## Sus scrofa CLSTN1 Calsyntenin 1 [A0A8W4FP26]

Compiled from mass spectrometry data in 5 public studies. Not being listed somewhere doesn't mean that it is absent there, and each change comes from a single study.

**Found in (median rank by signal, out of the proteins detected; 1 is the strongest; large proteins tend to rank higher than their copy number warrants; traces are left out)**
cerebrospinal fluid	rank 110 of 740 (1 study)
cerebral cortex	rank 1400 of 4600 (1 study)
sperm	rank 920 of 1800 (1 study)
caudate nucleus	rank 1700 of 5100 (1 study)
right atrium	rank 2400 of 5200 (1 study)
anterior pituitary cells	rank 3500 of 6400 (1 study)
left atrium	rank 3200 of 5200 (1 study)
left ventricle	rank 3300 of 5000 (1 study)
pancreatic ductal organoids	rank 4800 of 8300 (1 study)